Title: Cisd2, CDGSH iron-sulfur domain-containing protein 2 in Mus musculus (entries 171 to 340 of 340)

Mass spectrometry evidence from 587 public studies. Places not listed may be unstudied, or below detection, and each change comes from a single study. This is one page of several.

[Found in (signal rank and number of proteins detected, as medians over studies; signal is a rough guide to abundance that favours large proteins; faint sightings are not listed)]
* bone marrow monocytes: #1900 of 4100 (1 study)
* LLC cells: #2200 of 5500 (1 study)
* testis: #2400 of 6600 (6 studies, 2000 to 3200)
* pancreatic epithelial cells: #2200 of 5400 (1 study)
* calvaria: #2000 of 4600 (1 study)
* neural stem cells: #1900 of 4000 (3 studies, 1400 to 2000)
* preCFU-E bone marrow progenitors: #2000 of 4400 (1 study)
* inhibitory forebrain neurons: #1900 of 3800 (1 study)
* immortalized bone marrow-derived macrophages: #2000 of 4300 (4 studies, 1200 to 3300)
* pluripotent stem cells: #2600 of 7000 (1 study)
* primary myoblasts: #2000 of 4100 (1 study)
* round spermatids: #2400 of 6100 (2 studies, 2300 to 2500)
* C2C12 cells: #2400 of 6100 (2 studies, 1700 to 3100)
* anterior presomitic mesoderm: #2700 of 7500 (1 study)
* LM3 cells: #2400 of 5800 (1 study)
* skin: #2300 of 5400 (2 studies, 1800 to 2800)
* full-grown oocytes: #2000 of 4200 (1 study)
* brainstem: #2200 of 5000 (2 studies, 1900 to 2500)
* somites: #2800 of 7500 (1 study)
* T-cell blasts: #2100 of 4100 (1 study)
* cortical cultures (Mus musculus with Human alphaherpesvirus 1): #2100 of 4100 (1 study)
* lung fibroblasts: #2700 of 7100 (1 study)
* fibroblasts: #2600 of 6400 (2 studies, 2200 to 3000)
* back skin: #2000 of 3600 (1 study)
* MH22a cells: #2600 of 6300 (1 study)
* cecum: #2200 of 4200 (1 study)
* spermatogonia: #2600 of 5900 (2 studies, 2400 to 2700)
* granulosa cells: #1900 of 3200 (1 study)
* glomerulus: #2400 of 5100 (4 studies, 1200 to 4100)
* hippocampal neurons: #2900 of 7300 (2 studies)
* osteoclasts: #2000 of 3400 (1 study)
* lung tumor: #2400 of 5000 (2 studies, 2000 to 2800)
* cerebral cortex: #2600 of 5600 (10 studies, middle half 2000 to 3200)
* podocytes: #2100 of 3500 (1 study)
* aorta: #2400 of 4800 (1 study)
* hippocampus: #2600 of 5600 (18 studies, middle half 1800 to 3300)
* lung adenocarcinoma cells: #2600 of 5500 (1 study)
* corpus callosum: #2500 of 5100 (2 studies, 2200 to 2900)
* mini-oocytes: #2700 of 6000 (1 study)
* dentate gyrus granule cell layer: #2200 of 3700 (1 study)
* reticulocytes: #1800 of 2700 (1 study)
* rectus femoris muscle: #1800 of 2700 (1 study)
* astrocytes: #3000 of 6800 (2 studies, 1800 to 4200)
* mesangial cells: #2100 of 3500 (1 study)
* thalamus: #3400 of 8800 (1 study)
* B16-F10 cells: #3100 of 7400 (1 study)
* spinal cord: #2100 of 3500 (3 studies, 2000 to 2900)
* muscle stem cells: #2800 of 5900 (2 studies, 1300 to 4300)
* striatum: #2800 of 5700 (7 studies, 1500 to 3600)
* AML cells: #2800 of 5600 (1 study)
* induced regulatory T cells: #2300 of 3800 (1 study)
* cortical cultures: #2400 of 4200 (1 study)
* small cell lung cancer cells: #2800 of 5700 (1 study)
* retinal progenitor cells: #2600 of 4700 (1 study)
* lineage-negative bone marrow cells: #2400 of 4000 (1 study)
* pericytes: #2700 of 5000 (1 study)
* embryonic stem cells: #2700 of 5100 (22 studies, middle half 2300 to 3300)
* calvarial osteoblasts: #2600 of 4800 (1 study)
* AML12 cells: #2400 of 4100 (3 studies, 1800 to 2500)
* 3T3-L1 adipocytes: #2100 of 3000 (1 study)
* NCU10K cells: #2300 of 3600 (1 study)
* bEnd.3 cells: #2900 of 5600 (1 study)
* B16 cells: #2900 of 5600 (1 study)
* dorsal root ganglion: #3500 of 7900 (3 studies, 1000 to 4400)
* forebrain: #3400 of 7600 (1 study)
* NSC-34 cells: #3100 of 6300 (1 study)
* Th17 cells: #2700 of 4600 (2 studies, 1900 to 3600)
* hippocampal CA pyramidal cell layer: #2500 of 3800 (1 study)
* sciatic nerve: #3300 of 6700 (4 studies, 2500 to 3800)
* mIMCD-3 cells: #2900 of 5100 (2 studies, 2100 to 3800)
* skin fibroblasts: #3000 of 5400 (1 study)
* tenocytes: #3300 of 6200 (1 study)
* glomerular endothelial cells: #2700 of 4000 (1 study)
* ML-1 cells: #3600 of 7000 (1 study)
* gastruloids: #3100 of 5000 (1 study)
* N9 microglia: #3600 of 6300 (1 study)
* neocortex: #3300 of 5100 (1 study)
* paw skin: #3900 of 6900 (2 studies)
* kidney glomerulus: #4700 of 8800 (1 study)
* primary neurons: #4900 of 9200 (1 study)
* embryo head: #4400 of 7400 (1 study)
* bone marrow inflammatory monocytes: #4700 of 6700 (1 study)

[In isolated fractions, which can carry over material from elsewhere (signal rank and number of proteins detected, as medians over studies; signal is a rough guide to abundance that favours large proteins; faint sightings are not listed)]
* bone marrow, membranes: #460 of 8500 (1 study)
* brain, extracellular vesicles: #430 of 3700 (1 study)
* brown adipocytes, mitochondria: #530 of 3200 (1 study)
* kidney, nuclear extract: #900 of 7200 (1 study)
* GT1-7 cells, mitochondria: #700 of 3400 (1 study)
* liver, mitochondria: #650 of 2700 (1 study)
* liver, nuclear extract: #1100 of 6500 (1 study)
* heart, mitochondria: #720 of 3000 (1 study)
* brown adipose tissue, mitochondria: #880 of 4300 (1 study)
* mesothelial cells, membranes: #1000 of 6000 (1 study)
* C2C12 cells, cytoplasm: #1200 of 6900 (1 study)
* hepatic stellate cells, membranes: #960 of 3900 (1 study)
* frontal cortex, synaptosomes: #840 of 3000 (1 study)
* heart, membranes: #800 of 2700 (1 study)
* J774 macrophages, light membranes: #890 of 3100 (1 study)
* lung, nuclear extract: #1500 of 7400 (1 study)
* gastrocnemius muscle, soluble fraction: #1200 of 4300 (1 study)
* liver, cytoplasm: #1600 of 6600 (1 study)
* striatum, synaptosomes: #2300 of 7800 (1 study)

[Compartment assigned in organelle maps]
* endoplasmic reticulum and golgi apparatus: E14TG2a cells
* endoplasmic reticulum: cortical neurons

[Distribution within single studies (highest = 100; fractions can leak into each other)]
* cerebellum 100, hippocampus 51, cerebral cortex 43
* stomach 100, spleen 72, heart 65, large intestine 61, down to skeletal muscle 40
* fractions of neural stem cells: nucleus 100, whole 85, cytosol 17
* fractions of 4T1 cells: 2800 g pellet 100, blebbisomes 84, motile vesicles 57, large extracellular vesicles 35, down to small extracellular vesicles 5

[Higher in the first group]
* splenic follicular B cells from mice, sorted and activated in culture with anti-IgM and IL-4 for 24 h | Myc knockout vs control | 1.5x (n=3)
* naive CD4 T cells from mouse lymph nodes, FACS sorted and activated for 20 h on plate-bound anti-CD3 and anti-CD28 | Cmtr1 conditional knockout vs control | 1.4x (n=4)
* brain of C57BL/6J mice | 4 weeks vs 1 week of age | 1.6x (n=9)
* mouse embryonic fibroblasts and early iPSC colonies during reprogramming with Yamanaka factors | CYLD-deficient vs wild-type, day 3 of reprogramming | 1.7x (n=3)
* mouse embryonic fibroblasts and early iPSC colonies during reprogramming with Yamanaka factors | CYLD-deficient vs wild-type, day 4 of reprogramming | 2x (n=3)
* mouse E14Tg2a embryonic stem cells | serum/LIF steady state vs 2iL ground state | 2.3x (n=3)
* mouse E14Tg2a embryonic stem cells | 2iL to serum/LIF for 7 days vs 2iL | 1.9x (n=3)
* epididymal visceral white adipose tissue of mice | 4 weeks high-fat diet then 4 weeks chow vs 8 weeks regular chow | 2.1x (n=5)
* mouse EPP2 pancreatic cancer cells with doxycycline-induced Cas9 | Elp3 knockout vs control, both with 50 nM rapamycin | 1.6x (n=5)
* mouse embryonic stem cell-derived gastruloids | 120 h vs 0 h | 2.4x (n=3)
* mouse embryonic stem cell-derived gastruloids | 48 h vs 0 h | 1.6x (n=3)
* mouse embryonic stem cell-derived gastruloids | 72 h vs 0 h | 2.1x (n=3)
* mouse embryonic stem cell-derived gastruloids | 96 h vs 0 h | 2.1x (n=3)
* heart of young mice | cardiac-specific Cox10 knockout vs wild type | 1.4x (n=5)
* neutrophils differentiated from mouse Hoxb8 cells for 4 days vs mouse Hoxb8 cell-derived progenitors, before differentiation | day 4 neutrophils vs day 0 progenitors, control cells | 1.7x (n=3)
* J774.2 mouse macrophage cells | Mycobacterium tuberculosis infection (MOI 5, 24 h) vs uninfected | 1.7x (n=3)
* kidney of C57BL/6J mice | 4 weeks vs 1 week of age | 1.8x (n=10)
* mitochondria isolated from liver of adult C3H/HeJ mice | DEN-induced tumor vs nontumor tissue of DEN-treated mice | 1.8x (n=9)
* livers of adult female mice after 24 h fasting | hepatocyte Tsc1 knockout with RagA GTP vs wild type | 1.4x (n=4)
* peptidisc membrane protein library from liver of mice | high-fat diet with ethanol in drinking water vs untreated | 2.8x (n=3)
* cytoplasmic fraction of livers from 3-month-old C57BL/6 mice | hepatocyte-specific Atg7 knockout vs control | 3.2x
* cytoplasmic fraction of livers from 3-month-old C57BL/6 mice | hepatocyte Atg7 knockout with p62 S351A vs control | 2.2x
* cytoplasmic fraction of livers from 3-month-old C57BL/6 mice | hepatocyte Atg7 knockout with p62 T352A vs control | 2.4x
* matrix vesicles isolated from extracellular matrix of MC3T3-E1 mouse osteoblast cultures | day 21 vs day 7 of osteogenic differentiation | 1.5x (n=3)
* mouse embryonic fibroblast (MEF) cells | osmotic stress (sucrose 450 mosm/L, 24 h) vs control medium, both mock transfected | 1.8x (n=5)
* mouse NIH-3T3 fibroblasts | valinomycin vs vehicle | quantified only in Valinomycin (n=3)
* islets of Langerhans from young adult mice | beta-cell Atg7 knockout vs littermate control | 2x (n=3)
* sorted male germ cells from mouse testis | zygotene vs leptotene spermatocytes | 2.7x (n=3)
* murine T cells | hypoxia vs normoxia, wild type | 1.7x (n=4)
* testes of adult mice | Mov10l1 conditional knockout vs littermate control | 1.5x (n=5)

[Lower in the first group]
* primary B cells from mouse lymph nodes, activated in culture | LPS + IL-4 stimulation vs naive | 2.1x (n=3)
* primary B cells from mouse lymph nodes | activated vs naive | 1.6x (n=3)
* CD19+ B cells sorted from lymph nodes of adult C57BL/6 mice | LPS and IL-4 (24 h) vs naive | 1.5x (n=3)
* B cells purified from lymph nodes of adult C57BL/6 mice | anti-CD40 + IL-4 (40 h) vs naive | 2.5x (n=3)
* B cells purified from lymph nodes of adult C57BL/6 mice | anti-IgM (40 h) vs naive | 2x (n=3)
* B cells purified from lymph nodes of adult C57BL/6 mice | anti-IgM + anti-CD40 (40 h) vs naive | 2.1x (n=3)
* B cells purified from lymph nodes of adult C57BL/6 mice | anti-IgM + anti-CD40 + IL-4 (40 h) vs naive | 2.3x (n=3)
* B cells purified from lymph nodes of adult C57BL/6 mice | anti-IgM + IL-4 (40 h) vs naive | 2.7x (n=3)
* CD8+ T cells from wild-type mice | CD3/CD28 stimulation for 48 h vs not stimulated, Foxk1 knockout | 2.8x (n=4)
* isolated colonic epithelial cells of mice | Citrobacter rodentium infection (14 days) vs uninfected, in epithelial Dhps-deleted mice | 2x (n=3)
* SILAC heavy-labelled mouse MIN6 insulinoma cells | lean-mouse adipocyte EVs (SEC) vs vehicle | 1.6x (n=4)
* SILAC heavy-labelled mouse MIN6 insulinoma cells | lean-mouse adipocyte EVs (ultracentrifugation) vs vehicle | 1.6x (n=4)
* SILAC heavy-labelled mouse MIN6 insulinoma cells | obese-mouse adipocyte EVs (ultracentrifugation) vs vehicle | 1.7x (n=4)
* primary hepatocytes isolated from liver of adult male C57BL/6NTac mice and 2D-cultured vs liver of adult male C57BL/6NTac mice | 24 h 2D culture of primary hepatocytes vs whole liver | 1.6x (n=8)

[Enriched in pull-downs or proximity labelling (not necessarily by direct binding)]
* streptavidin pull-downs of V5-FZD4-BioID from mouse bEnd.3 brain endothelial cells vs streptavidin pull-downs of GFP-BioID from mouse bEnd.3 brain endothelial cells | FZD4-BioID pull-down vs GFP-BioID pull-down | 6.3x (n=2)
* anti-FLAG pull-downs from Atg7 knockout mouse embryonic fibroblasts | ATG7(2) pull-down vs empty vector pull-down | quantified only in ATG7(2) bait (n=3)
* sciatic nerve axoplasm of mice, pulled down with biotinylated RNA | B2 SINE 3' fragment RNA pull-down vs biotin-only pull-down | 2.4x (n=3)

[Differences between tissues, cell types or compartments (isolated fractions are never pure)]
* extracellular vesicles from mouse 4T1 breast cancer cells | MoVes vs small EVs | 13x higher (n=3)
* Mus musculus | brain capillary fraction vs whole brain lysate | 2.9x higher (n=4)
* Mus musculus | isolated brain endothelial cells vs full brain tissue | 2.3x higher (n=4)
* Mus musculus synaptic membranes | cerebellum vs hippocampus, males | 1.8x lower (n=4)
* Mus musculus | cerebellum vs frontal cortex | 1.6x higher (n=8)
* FACS-sorted cells from mouse embryonic stem cell-derived gastruloids | BFP-positive vs reporter-negative cells | 1.8x lower (n=3)
* Mus musculus | kidney vs brain | 1.6x higher (n=2)
* Mus musculus | liver vs brain | 1.5x higher (n=2)
* Mus musculus membranes | lung vs liver | 2.1x higher (n=3)
* mouse neural stem cells | nucleus vs cytosol | 4.5x higher (n=4)
* Mus musculus | pDC vs cDC1 | 2x lower (n=4)
* Mus musculus | podocytes vs endothelial cells | 1.7x higher (n=5)
* Mus musculus | preCFU-E vs preMegE, both wild type | 1.5x lower (n=3)
* Mus musculus T-cell blasts | exosomes vs parental cell lysate | 5x higher (n=3)
* Mus musculus T-cell blasts | exosomes vs parental cell lysate | 2.1x higher (n=3)
* Mus musculus | thymus vs spleen | 2.1x lower (n=3)